Tnni3k, Serine/threonine-protein kinase TNNI3K, Rattus norvegicus

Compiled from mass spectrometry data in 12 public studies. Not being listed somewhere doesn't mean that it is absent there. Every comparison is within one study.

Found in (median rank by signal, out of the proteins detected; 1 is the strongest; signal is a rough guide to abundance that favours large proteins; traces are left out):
- right ventricle — #1200 of 5300 (1 study)
- left ventricle — #1200 of 5400 (1 study)
- heart left ventricle — #1200 of 3300 (4 studies, 690 to 1700)
- right atrium — #1600 of 5700 (1 study)
- left atrium — #1600 of 5600 (1 study)
- heart — #1600 of 4200 (5 studies, 830 to 2100)
- heart ventricle — #1400 of 2100 (1 study)

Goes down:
- neonatal rat ventricular myocytes in culture | Tbx18 transduction vs GFP transduction | 1.5-fold (n=5)

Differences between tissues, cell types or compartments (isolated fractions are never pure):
- heart tissue of rats | left atrium vs left ventricle | 1.6-fold lower (n=3)
- heart tissue of rats | right atrium vs right ventricle | 1.6-fold lower (n=3)